Fibrillarin siRNA versus control siRNA in human MDA-MB-231 breast cancer cells: whole-cell proteome

MDA-MB-231 triple-negative breast cancer cells were transfected for 72 hours with siRNAs against fibrillarin (FBL) or with a non-targeting control siRNA. Fibrillarin is the catalytic methyltransferase of box C/D small nucleolar ribonucleoproteins. These complexes 2'-O-methylate ribosomal RNA and take part in early pre-rRNA cleavage.

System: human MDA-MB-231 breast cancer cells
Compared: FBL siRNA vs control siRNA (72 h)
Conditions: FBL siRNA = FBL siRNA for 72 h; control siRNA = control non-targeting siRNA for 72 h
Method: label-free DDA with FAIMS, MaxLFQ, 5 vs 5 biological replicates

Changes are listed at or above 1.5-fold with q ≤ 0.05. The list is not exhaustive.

Of 4075 proteins compared, 4 were higher and 13 lower in “FBL siRNA” than in “control siRNA”.

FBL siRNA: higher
PTGES Prostaglandin E synthase; 1.8×, 4/4 agree, q=0.05
ARHGEF10 Rho guanine nucleotide exchange factor 10; 1.7×, 5/5 agree, q=0.006
SORT1 Sortilin; 1.6×, 5/5 agree, q=0.02
SFXN1 Sideroflexin-1; 1.6×, 5/5 agree, q=0.0002

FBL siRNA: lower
FBL rRNA 2'-O-methyltransferase fibrillarin; 2×, 5/5 agree, q=2e-06
ZFP36L1 mRNA decay activator protein ZFP36L1; 1.8×, 2/2 agree, q=0.005
SERPINE1 Plasminogen activator inhibitor 1; 1.8×, 5/5 agree, q=5e-05
CCN2 CCN family member 2; 1.8×, 5/5 agree, q=0.006
NOP58 Nucleolar protein 58; 1.7×, 5/5 agree, q=2e-05
PLAT Tissue-type plasminogen activator; 1.7×, 5/5 agree, q=0.001
CSF1 Macrophage colony-stimulating factor 1; 1.6×, 4/4 agree, q=0.006
LDLR Low-density lipoprotein receptor; 1.6×, 5/5 agree, q=0.0002
NOP56 Nucleolar protein 56; 1.6×, 5/5 agree, q=8e-05
FSTL1 Follistatin-related protein 1; 1.5×, 2/2 agree, q=0.01
VASP Vasodilator-stimulated phosphoprotein; 1.5×, 5/5 agree, q=8e-05
UGCG Ceramide glucosyltransferase; 1.5×, 4/4 agree, q=0.008
SMTN Smoothelin; 1.5×, 4/4 agree, q=0.05

Besides fibrillarin itself, its box C/D snoRNP partners NOP56 and NOP58 also decrease, which suggests the complex is destabilised when one subunit is missing. Several other decreases (SERPINE1, CCN2, PLAT, CSF1) are secreted or TGF-beta-responsive proteins; possible siRNA off-target effects cannot be ruled out.